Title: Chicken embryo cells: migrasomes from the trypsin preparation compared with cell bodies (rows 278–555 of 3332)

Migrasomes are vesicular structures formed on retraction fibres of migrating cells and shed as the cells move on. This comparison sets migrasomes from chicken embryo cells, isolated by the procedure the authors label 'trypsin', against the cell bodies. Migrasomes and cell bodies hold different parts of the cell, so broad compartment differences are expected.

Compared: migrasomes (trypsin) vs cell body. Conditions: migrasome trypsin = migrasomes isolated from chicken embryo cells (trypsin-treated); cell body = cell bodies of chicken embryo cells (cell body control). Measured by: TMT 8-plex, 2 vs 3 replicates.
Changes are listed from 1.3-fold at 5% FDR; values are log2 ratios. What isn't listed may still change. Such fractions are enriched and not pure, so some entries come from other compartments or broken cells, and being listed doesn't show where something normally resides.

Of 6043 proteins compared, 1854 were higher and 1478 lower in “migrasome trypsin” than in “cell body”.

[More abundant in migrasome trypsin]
• ACTA1 (Actin, alpha skeletal muscle)	+1.7, 2/2 agree, q=0.002
• PDGFRA (Platelet-derived growth factor receptor alpha)	+1.7, 2/2 agree, q=0.002
• GNAI1 (Guanine nucleotide-binding protein G(i) subunit alpha-1)	+1.7, 2/2 agree, q=0.0009
• ITGA4 (Integrin_alpha2 domain-containing protein)	+1.7, 2/2 agree, q=0.003
• LIFR (Leptin receptor)	+1.7, 2/2 agree, q=0.0009
• MYDGF (Uncharacterized protein)	+1.7, 2/2 agree, q=0.001
• TMX4 (Thioredoxin domain-containing protein)	+1.7, 2/2 agree, q=0.002
• ABHD12B (AB hydrolase-1 domain-containing protein)	+1.7, 2/2 agree, q=0.001
• ALCAM (CD166 antigen)	+1.7, 2/2 agree, q=0.003
• ARSJ (Sulfatase domain-containing protein)	+1.7, 2/2 agree, q=0.005
• GALNS (Chondroitinsulfatase)	+1.7, 2/2 agree, q=0.001
• A0A1D5P1A5 (Collagen triple helix repeat containing 1)	+1.7, 2/2 agree, q=0.0009
• POMK (Protein O-mannose kinase)	+1.7, 2/2 agree, q=0.0009
• GPC4 (Uncharacterized protein)	+1.7, 2/2 agree, q=0.003
• NID2 (Uncharacterized protein)	+1.7, 2/2 agree, q=0.008
• LMAN1L (L-type lectin-like domain-containing protein)	+1.7, 2/2 agree, q=0.001
• PDIA3 (Protein disulfide-isomerase A3)	+1.7, 2/2 agree, q=0.001
• GRAMD3 (GRAM domain-containing protein)	+1.7, 2/2 agree, q=0.001
• TEK (Receptor protein-tyrosine kinase)	+1.7, 2/2 agree, q=0.006
• PDIA5 (Uncharacterized protein)	+1.7, 2/2 agree, q=0.001
• PECAM1 (Uncharacterized protein)	+1.7, 2/2 agree, q=0.0009
• TLR7 (TLR7)	+1.7, 2/2 agree, q=0.007
• PDIA6 (Uncharacterized protein)	+1.7, 2/2 agree, q=0.004
• COX4I1 (Uncharacterized protein)	+1.6, 2/2 agree, q=0.002
• TM9SF2L (Transmembrane 9 superfamily member)	+1.6, 2/2 agree, q=0.001
• NCEH1 (Uncharacterized protein)	+1.6, 2/2 agree, q=0.003
• FBLN1 (Fibulin-1)	+1.6, 2/2 agree, q=0.001
• STAB2 (Uncharacterized protein)	+1.6, 2/2 agree, q=0.006
• CPM (Peptidase_M14 domain-containing protein)	+1.6, 2/2 agree, q=0.0009
• UQCRFS1 (Cytochrome b-c1 complex subunit Rieske, mitochondrial)	+1.6, 2/2 agree, q=0.001
• TM9SF2 (Transmembrane 9 superfamily member)	+1.6, 2/2 agree, q=0.0009
• CD81 (Tetraspanin)	+1.6, 2/2 agree, q=0.003
• ITGA2B (Integrin_alpha2 domain-containing protein)	+1.6, 2/2 agree, q=0.003
• C14orf2 (6.8 kDa mitochondrial proteolipid)	+1.6, 2/2 agree, q=0.001
• UPK1B (Tetraspanin)	+1.6, 2/2 agree, q=0.004
• FAM20B (Fam20C domain-containing protein)	+1.6, 2/2 agree, q=0.0009
• CALHM2 (Uncharacterized protein)	+1.6, 2/2 agree, q=0.0009
• TMEM43 (Uncharacterized protein)	+1.6, 2/2 agree, q=0.002
• AOC3 (Amine oxidase)	+1.6, 2/2 agree, q=0.003
• PPIB (Peptidyl-prolyl cis-trans isomerase)	+1.6, 2/2 agree, q=0.005
• ATP5D (ATP synthase F1 subunit delta)	+1.6, 2/2 agree, q=0.0009
• ADCY6 (Adenylate cyclase type 5)	+1.6, 2/2 agree, q=0.001
• PECR (Uncharacterized protein)	+1.6, 2/2 agree, q=0.0009
• ILDR2 (Ig-like domain-containing protein)	+1.6, 2/2 agree, q=0.002
• ALG11 (GDP-Man:Man(3)GlcNAc(2)-PP-Dol alpha-1,2-mannosyltransferase)	+1.6, 2/2 agree, q=0.004
• FIBIN (Uncharacterized protein)	+1.6, 2/2 agree, q=0.005
• LAMP2 (Lysosome-associated membrane glycoprotein 2)	+1.6, 2/2 agree, q=0.0009
• BSG (Basigin)	+1.6, 2/2 agree, q=0.0009
• CPT1A (Carnitine O-palmitoyltransferase)	+1.6, 2/2 agree, q=0.0009
• ANPEP (Aminopeptidase Ey)	+1.6, 2/2 agree, q=0.002
• ITGB5 (Integrin beta)	+1.6, 2/2 agree, q=0.001
• ABCB10 (Uncharacterized protein)	+1.6, 2/2 agree, q=0.001
• GEM (Uncharacterized protein)	+1.6, 2/2 agree, q=0.006
• MRC1 (Uncharacterized protein)	+1.6, 2/2 agree, q=0.003
• NDUFA2 (NADH dehydrogenase [ubiquinone] 1 alpha subcomplex subunit 2)	+1.6, 2/2 agree, q=0.0009
• PLOD1 (Procollagen-lysine,2-oxoglutarate 5-dioxygenase 1)	+1.6, 2/2 agree, q=0.002
• COX7A2 (Uncharacterized protein)	+1.6, 2/2 agree, q=0.002
• TMEM206 (Proton-activated chloride channel)	+1.6, 2/2 agree, q=0.002
• GNPTAB (Uncharacterized protein)	+1.6, 2/2 agree, q=0.003
• FKBP10 (Peptidylprolyl isomerase)	+1.6, 2/2 agree, q=0.001
• AFAP1L1 (Actin filament-associated protein 1-like 1)	+1.6, 2/2 agree, q=0.001
• APMAP (Adipocyte plasma membrane-associated protein)	+1.6, 2/2 agree, q=0.0009
• EGFR (Receptor protein-tyrosine kinase)	+1.6, 2/2 agree, q=0.0009
• ATP1B3 (Sodium/potassium-transporting ATPase subunit beta)	+1.6, 2/2 agree, q=0.0009
• A0A1D5PJP2 (Uncharacterized protein)	+1.6, 2/2 agree, q=0.002
• PXDN (Peroxidase)	+1.6, 2/2 agree, q=0.001
• MRC2 (Uncharacterized protein)	+1.6, 2/2 agree, q=0.004
• LAMA1 (Uncharacterized protein)	+1.6, 2/2 agree, q=0.005
• AGPS (Alkylglycerone-phosphate synthase)	+1.6, 2/2 agree, q=0.002
• EMC1 (ER membrane protein complex subunit 1)	+1.6, 2/2 agree, q=0.0009
• EDNRA (Endothelin receptor type A)	+1.6, 2/2 agree, q=0.002
• BFIV21 (MHC class I alpha chain 2)	+1.6, 2/2 agree, q=0.004
• SLC16A10 (MFS domain-containing protein)	+1.6, 2/2 agree, q=0.006
• P3H4 (Uncharacterized protein)	+1.6, 2/2 agree, q=0.003
• HSD17B4 (17-beta-hydroxysteroid dehydrogenase type IV)	+1.6, 2/2 agree, q=0.0009
• UGGT2 (Uncharacterized protein)	+1.6, 2/2 agree, q=0.0009
• EXTL2 (Glyco_transf_64 domain-containing protein)	+1.6, 2/2 agree, q=0.003
• UQCRQ (Complex III subunit 8)	+1.6, 2/2 agree, q=0.009
• DNAJC10 (DnaJ homolog subfamily C member 10)	+1.6, 2/2 agree, q=0.0009
• GPX7 (Glutathione peroxidase)	+1.6, 2/2 agree, q=0.001
• LARGE1 (Xylosyl- and glucuronyltransferase LARGE1)	+1.6, 2/2 agree, q=0.004
• FKBP9 (Peptidylprolyl isomerase)	+1.6, 2/2 agree, q=0.001
• A0A3Q2U320 (Carboxypeptidase X, M14 family member 2)	+1.6, 2/2 agree, q=0.001
• NDUFA8 (NADH dehydrogenase [ubiquinone] 1 alpha subcomplex subunit 8)	+1.6, 2/2 agree, q=0.001
• ITGB3 (Integrin beta)	+1.6, 2/2 agree, q=0.0009
• CAT (Catalase)	+1.6, 2/2 agree, q=0.002
• MT-ND4 (NADH-ubiquinone oxidoreductase chain 4)	+1.6, 2/2 agree, q=0.003
• FZD3 (Frizzled-3)	+1.6, 2/2 agree, q=0.004
• ADAMTS1 (Peptidase M12B domain-containing protein)	+1.6, 2/2 agree, q=0.02
• FUNDC2 (Uncharacterized protein)	+1.6, 2/2 agree, q=0.0009
• ZADH2 (PKS_ER domain-containing protein)	+1.6, 2/2 agree, q=0.001
• FECH (Ferrochelatase)	+1.6, 2/2 agree, q=0.005
• CERCAM (Uncharacterized protein)	+1.6, 2/2 agree, q=0.003
• SERPINB14C (Ovalbumin-related protein X)	+1.6, 2/2 agree, q=0.001
• COL6A3 (Collagen alpha-3(VI) chain)	+1.5, 2/2 agree, q=0.001
• PON1 (Arylesterase)	+1.5, 2/2 agree, q=0.002
• PDIA4 (Protein disulfide-isomerase A4)	+1.5, 2/2 agree, q=0.002
• GNPTG (PRKCSH_1 domain-containing protein)	+1.5, 2/2 agree, q=0.001
• MRPL14 (Uncharacterized protein)	+1.5, 2/2 agree, q=0.001
• P4HA1 (Procollagen-proline 4-dioxygenase)	+1.5, 2/2 agree, q=0.002
• F1P0P3 (Stomatin like 2)	+1.5, 2/2 agree, q=0.0009
• DNAJC3 (DnaJ homolog subfamily C member 3)	+1.5, 2/2 agree, q=0.0009
• JAM3 (Uncharacterized protein)	+1.5, 2/2 agree, q=0.001
• MANF (Uncharacterized protein)	+1.5, 2/2 agree, q=0.0009
• ATRNL1 (Uncharacterized protein)	+1.5, 2/2 agree, q=0.003
• COL6A1 (Collagen alpha-1(VI) chain)	+1.5, 2/2 agree, q=0.001
• MRPL12 (Uncharacterized protein)	+1.5, 2/2 agree, q=0.0009
• STT3B (Dolichyl-diphosphooligosaccharide--protein glycotransferase)	+1.5, 2/2 agree, q=0.003
• SGCD (Uncharacterized protein)	+1.5, 2/2 agree, q=0.004
• DPY19L3 (Uncharacterized protein)	+1.5, 2/2 agree, q=0.01
• PPIC (PPIase cyclophilin-type domain-containing protein)	+1.5, 2/2 agree, q=0.0009
• NCLN (Nicalin)	+1.5, 2/2 agree, q=0.002
• GNB1 (WD_REPEATS_REGION domain-containing protein)	+1.5, 2/2 agree, q=0.002
• ATP6V0D1 (V-type proton ATPase subunit)	+1.5, 2/2 agree, q=0.003
• CD34 (Uncharacterized protein)	+1.5, 2/2 agree, q=0.003
• NDC1 (Nucleoporin NDC1)	+1.5, 2/2 agree, q=0.002
• ADGRA3 (Uncharacterized protein)	+1.5, 2/2 agree, q=0.001
• GLT8D2 (Uncharacterized protein)	+1.5, 2/2 agree, q=0.03
• SLC4A1 (Anion exchange protein)	+1.5, 2/2 agree, q=0.007
• NPC1 (SSD domain-containing protein)	+1.5, 2/2 agree, q=0.0009
• CASC4 (Golgi membrane protein 2)	+1.5, 2/2 agree, q=0.003
• VDAC2 (Voltage-dependent anion-selective channel protein 2)	+1.5, 2/2 agree, q=0.002
• TBXAS1 (Uncharacterized protein)	+1.5, 2/2 agree, q=0.001
• A0A3Q2U4N3 (Porcupine O-acyltransferase)	+1.5, 2/2 agree, q=0.003
• LMAN2L (L-type lectin-like domain-containing protein)	+1.5, 2/2 agree, q=0.0009
• LOC100857622 (EXPERA domain-containing protein)	+1.5, 2/2 agree, q=0.003
• FN1 (Fibronectin)	+1.5, 2/2 agree, q=0.002
• RCJMB04_14a17 (GM2 ganglioside activator)	+1.5, 2/2 agree, q=0.0009
• NT5M (Uncharacterized protein)	+1.5, 2/2 agree, q=0.001
• PM5 (SpaA domain-containing protein)	+1.5, 2/2 agree, q=0.001
• KIAA0391 (Ribonuclease P)	+1.5, 2/2 agree, q=0.002
• ATP5B (ATP synthase subunit beta)	+1.5, 2/2 agree, q=0.0009
• PAG1 (Uncharacterized protein)	+1.5, 2/2 agree, q=0.001
• BCS1L (BCS1-like protein)	+1.5, 2/2 agree, q=0.002
• STOM (PHB domain-containing protein)	+1.5, 2/2 agree, q=0.006
• LOC107050604 (EF-hand domain-containing protein)	+1.5, 2/2 agree, q=0.006
• PDCD2 (Dihydroxyacetone phosphate acyltransferase)	+1.5, 2/2 agree, q=0.002
• CPD (Carboxypeptidase D)	+1.5, 2/2 agree, q=0.001
• ALPL (Alkaline phosphatase)	+1.5, 2/2 agree, q=0.01

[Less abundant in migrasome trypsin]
• TOMM70 (TPR_REGION domain-containing protein)	-1.6, 2/2 agree, q=0.0009
• TCOF1 (LisH domain-containing protein)	-1.6, 2/2 agree, q=0.0009
• CPEB2 (Uncharacterized protein)	-1.6, 2/2 agree, q=0.002
• HNRNPM (Uncharacterized protein)	-1.5, 2/2 agree, q=0.001
• C8orf59 (Ribosomal biogenesis factor)	-1.5, 2/2 agree, q=0.003
• FOSL2 (Fos-related antigen 2)	-1.5, 2/2 agree, q=0.03
• SNRPB2 (Uncharacterized protein)	-1.5, 2/2 agree, q=0.002
• LAD1 (Uncharacterized protein)	-1.5, 2/2 agree, q=0.001
• SFN (14_3_3 domain-containing protein)	-1.5, 2/2 agree, q=0.003
• EVPL (SH3 domain-containing protein)	-1.5, 2/2 agree, q=0.0009
• SARNP (SAP domain-containing protein)	-1.5, 2/2 agree, q=0.002
• FDPS (Farnesyl pyrophosphate synthase)	-1.5, 2/2 agree, q=0.02
• FKBP51 (Peptidylprolyl isomerase)	-1.5, 2/2 agree, q=0.002
• ZNF638 (Uncharacterized protein)	-1.5, 2/2 agree, q=0.01
• HMOX1 (Heme oxygenase (biliverdin-producing))	-1.5, 2/2 agree, q=0.0009
• VPS72 (Transcription factor-like 1)	-1.5, 2/2 agree, q=0.001
• ARGLU1 (Arginine and glutamate-rich protein 1)	-1.5, 2/2 agree, q=0.001
• ACYP1 (Acylphosphatase-1)	-1.5, 2/2 agree, q=0.005
• CLIC5 (Chloride intracellular channel protein)	-1.5, 2/2 agree, q=0.0009
• NPM3 (Nucleoplasmin domain-containing protein)	-1.5, 2/2 agree, q=0.0009
• EDF1 (Endothelial differentiation-related factor 1 homolog)	-1.5, 2/2 agree, q=0.002
• NCBP2 (Nuclear cap-binding protein subunit 2)	-1.5, 2/2 agree, q=0.002
• GOLGA5 (Golgin subfamily A member 5)	-1.5, 2/2 agree, q=0.03
• NONO (Uncharacterized protein)	-1.5, 2/2 agree, q=0.0009
• SERPINB6 (SERPIN domain-containing protein)	-1.5, 2/2 agree, q=0.02
• HNRNPH2 (Heterogeneous nuclear ribonucleoprotein H1-like protein)	-1.5, 2/2 agree, q=0.002
• H9L332 (Uncharacterized protein)	-1.5, 2/2 agree, q=0.0009
• FAM83H (FAM83 domain-containing protein)	-1.5, 2/2 agree, q=0.0009
• YTHDF2 (YTH domain-containing protein)	-1.5, 2/2 agree, q=0.002
• HDGFRP2 (PWWP domain-containing protein)	-1.5, 2/2 agree, q=0.001
• SQSTM1 (Uncharacterized protein)	-1.5, 2/2 agree, q=0.0009
• POF1B (Uncharacterized protein)	-1.5, 2/2 agree, q=0.003
• SON (Uncharacterized protein)	-1.5, 2/2 agree, q=0.001
• POLR2K (Uncharacterized protein)	-1.5, 2/2 agree, q=0.001
• SAFB (Uncharacterized protein)	-1.5, 2/2 agree, q=0.001
• TMPRSS4 (Uncharacterized protein)	-1.5, 2/2 agree, q=0.0009
• C19orf43 (Uncharacterized protein)	-1.5, 2/2 agree, q=0.002
• RBM15 (Uncharacterized protein)	-1.5, 2/2 agree, q=0.01
• A0A3Q2U2F9 (Uncharacterized protein)	-1.5, 2/2 agree, q=0.001
• FAM76A (Protein FAM76A)	-1.5, 2/2 agree, q=0.001
• RBM26 (Uncharacterized protein)	-1.5, 2/2 agree, q=0.002
• CBX1 (Chromobox protein (CHCB1))	-1.5, 2/2 agree, q=0.002
• THOC3 (WD_REPEATS_REGION domain-containing protein)	-1.5, 2/2 agree, q=0.0009
• PRPF3 (Pre-mRNA-splicing factor 3)	-1.5, 2/2 agree, q=0.001
• FABP7 (Fatty acid-binding protein, brain)	-1.5, 2/2 agree, q=0.002
• SMARCE1 (HMG box domain-containing protein)	-1.5, 2/2 agree, q=0.0009
• cmi9 (Microphthalmia-associated transcription factor)	-1.5, 2/2 agree, q=0.002
• SPOUT1 (Uncharacterized protein)	-1.5, 2/2 agree, q=0.04
• LOC107052389 (4F5 domain-containing protein)	-1.5, 2/2 agree, q=0.04
• SULT1C (Sulfotransferase)	-1.5, 2/2 agree, q=0.003
• F1NFM8 (Round spermatid basic protein 1)	-1.4, 2/2 agree, q=0.005
• THOC5 (THO complex subunit 5 homolog)	-1.4, 2/2 agree, q=0.003
• CDC5L (Uncharacterized protein)	-1.4, 2/2 agree, q=0.0009
• PHF5A (Uncharacterized protein)	-1.4, 2/2 agree, q=0.001
• JUND (Transcription factor JunD)	-1.4, 2/2 agree, q=0.008
• A0A3Q2UE14 (Uncharacterized protein)	-1.4, 2/2 agree, q=0.0009
• PRPF4 (WD_REPEATS_REGION domain-containing protein)	-1.4, 2/2 agree, q=0.0009
• LOC100859276 (RNA binding motif protein 4)	-1.4, 2/2 agree, q=0.001
• CPSF6 (Cleavage and polyadenylation specificity factor subunit 6)	-1.4, 2/2 agree, q=0.0009
• ZNF185L (LIM zinc-binding domain-containing protein)	-1.4, 2/2 agree, q=0.001
• A0A1D5PB17 (Leucine rich repeat containing 58)	-1.4, 2/2 agree, q=0.001
• HNRNPU (Uncharacterized protein)	-1.4, 2/2 agree, q=0.001
• PLRG1 (WD_REPEATS_REGION domain-containing protein)	-1.4, 2/2 agree, q=0.003
• PCNP (PEST proteolytic signal-containing nuclear protein)	-1.4, 2/2 agree, q=0.0009
• LOC107050990 (Uncharacterized protein)	-1.4, 2/2 agree, q=0.001
• SMARCC1 (Uncharacterized protein)	-1.4, 2/2 agree, q=0.0009
• EZR (Ezrin)	-1.4, 2/2 agree, q=0.003
• MEAF6 (Chromatin modification-related protein MEAF6)	-1.4, 2/2 agree, q=0.01
• MYEF2 (Uncharacterized protein)	-1.4, 2/2 agree, q=0.001
• A0A1D5PVE4 (Helicase_PWI domain-containing protein)	-1.4, 2/2 agree, q=0.0009
• RBM14 (Uncharacterized protein)	-1.4, 2/2 agree, q=0.0009
• RBBP6 (Uncharacterized protein)	-1.4, 2/2 agree, q=0.0009
• MORC1 (CW-type domain-containing protein)	-1.4, 2/2 agree, q=0.004
• HNRNPA2B1 (Uncharacterized protein)	-1.4, 2/2 agree, q=0.001
• TALDO1 (Transaldolase)	-1.4, 2/2 agree, q=0.009
• HP1BP3 (Heterochromatin protein 1-binding protein 3)	-1.4, 2/2 agree, q=0.0009
• YIPF4 (Protein YIPF4)	-1.4, 2/2 agree, q=0.03
• DAZAP1 (Uncharacterized protein)	-1.4, 2/2 agree, q=0.002
• C7H2ORF76 (Uncharacterized protein)	-1.4, 2/2 agree, q=0.004
• HNRNPR (Uncharacterized protein)	-1.4, 2/2 agree, q=0.003
• HNRNPAB (Uncharacterized protein)	-1.4, 2/2 agree, q=0.02
• SYNJ2BP (PDZ domain-containing protein)	-1.4, 2/2 agree, q=0.001
• LOC101749377 (Uncharacterized protein)	-1.4, 2/2 agree, q=0.004
• VILL (HP domain-containing protein)	-1.4, 2/2 agree, q=0.002
• F1P4X5 (DBC1 domain-containing protein)	-1.4, 2/2 agree, q=0.008
• TPR (Nucleoprotein TPR)	-1.4, 2/2 agree, q=0.001
• SRSF7 (Uncharacterized protein)	-1.4, 2/2 agree, q=0.001
• MATR3 (Nuclear protein matrin 3)	-1.4, 2/2 agree, q=0.0009
• CNBP (Cellular nucleic acid-binding protein)	-1.4, 2/2 agree, q=0.0009
• CAST (Calpain inhibitor)	-1.4, 2/2 agree, q=0.004
• MBNL2 (Muscleblind-like 2 isoform 3)	-1.4, 2/2 agree, q=0.006
• SAP18 (18 kDa Sin3-associated polypeptide)	-1.4, 2/2 agree, q=0.002
• SNW1 (SKIP_SNW domain-containing protein)	-1.4, 2/2 agree, q=0.0009
• TBL1XR1 (Uncharacterized protein)	-1.4, 2/2 agree, q=0.01
• WBP11 (Uncharacterized protein)	-1.4, 2/2 agree, q=0.002
• GPAT3 (Glycerol-3-phosphate acyltransferase 3)	-1.4, 2/2 agree, q=0.006
• ENY2 (Transcription and mRNA export factor ENY2)	-1.4, 2/2 agree, q=0.006
• JUN (Proto-oncogene c-Jun)	-1.4, 2/2 agree, q=0.006
• SRSF11 (RRM domain-containing protein)	-1.4, 2/2 agree, q=0.001
• NPM1 (Nucleophosmin)	-1.4, 2/2 agree, q=0.001
• SF3A3 (Matrin-type domain-containing protein)	-1.4, 2/2 agree, q=0.002
• Zfp36l1 (Zinc finger protein 36 C3H1 type-like 1 protein)	-1.4, 2/2 agree, q=0.005
• ALDOB (Fructose-bisphosphate aldolase B)	-1.4, 2/2 agree, q=0.0009
• IRF6 (IRF tryptophan pentad repeat domain-containing protein)	-1.4, 2/2 agree, q=0.002
• RNPS1 (RRM domain-containing protein)	-1.4, 2/2 agree, q=0.001
• CDC34 (UBC core domain-containing protein)	-1.3, 2/2 agree, q=0.0009
• DDX23 (RNA helicase)	-1.3, 2/2 agree, q=0.0009
• RBM6 (G-patch domain-containing protein)	-1.3, 2/2 agree, q=0.0009
• GATAD2A (GATA-type domain-containing protein)	-1.3, 2/2 agree, q=0.002
• PNISR (Uncharacterized protein)	-1.3, 2/2 agree, q=0.002
• TRIP11 (GRIP domain-containing protein)	-1.3, 2/2 agree, q=0.001
• LOC100859645 (Glutathione transferase)	-1.3, 2/2 agree, q=0.007
• NUP98 (Nuclear pore complex protein Nup96)	-1.3, 2/2 agree, q=0.0009
• CDK9 (Cyclin-dependent kinase 9)	-1.3, 2/2 agree, q=0.005
• SMAP (Small acidic protein)	-1.3, 2/2 agree, q=0.0009
• C5H14ORF169 (Bifunctional lysine-specific demethylase and histidyl-hydroxylase)	-1.3, 2/2 agree, q=0.001
• ETNK1 (Uncharacterized protein)	-1.3, 2/2 agree, q=0.01
• GABPB1 (ANK_REP_REGION domain-containing protein)	-1.3, 2/2 agree, q=0.01
• WAPL (WAPL domain-containing protein)	-1.3, 2/2 agree, q=0.0009
• HNRNPDL (Heterogeneous nuclear ribonucleoprotein D-like)	-1.3, 2/2 agree, q=0.02
• SH3YL1 (SH3 domain-containing YSC84-like protein 1)	-1.3, 2/2 agree, q=0.0009
• TMPO (Uncharacterized protein)	-1.3, 2/2 agree, q=0.001
• RBM12 (Uncharacterized protein)	-1.3, 2/2 agree, q=0.001
• TTC38 (Tetratricopeptide repeat protein 38)	-1.3, 2/2 agree, q=0.01
• WAC (WW domain-containing protein)	-1.3, 2/2 agree, q=0.002
• NCOA5 (RRM domain-containing protein)	-1.3, 2/2 agree, q=0.002
• PSPC1 (Paraspeckle component 1)	-1.3, 2/2 agree, q=0.005
• RANBP3 (RanBD1 domain-containing protein)	-1.3, 2/2 agree, q=0.004
• RDH10 (NADP-retinol dehydrogenase)	-1.3, 2/2 agree, q=0.03
• AACS (Acetoacetyl-CoA synthetase)	-1.3, 2/2 agree, q=0.01
• SUMO3 (Small ubiquitin-related modifier 3)	-1.3, 2/2 agree, q=0.003
• SUPT6H (Transcription elongation factor spt6)	-1.3, 2/2 agree, q=0.0009
• U2SURP (Uncharacterized protein)	-1.3, 2/2 agree, q=0.0009
• A0A1L1RKM6 (TPR_REGION domain-containing protein)	-1.3, 2/2 agree, q=0.005
• TTC39A (TPR_REGION domain-containing protein)	-1.3, 2/2 agree, q=0.002
• A0A3Q2U9H1 (CRAL_TRIO_N domain-containing protein)	-1.3, 2/2 agree, q=0.008
• RBM12B (Uncharacterized protein)	-1.3, 2/2 agree, q=0.001
• GPBP1L1 (Uncharacterized protein)	-1.3, 2/2 agree, q=0.0009
• A0A3Q2TUG0 (cwf21 domain-containing protein)	-1.3, 2/2 agree, q=0.002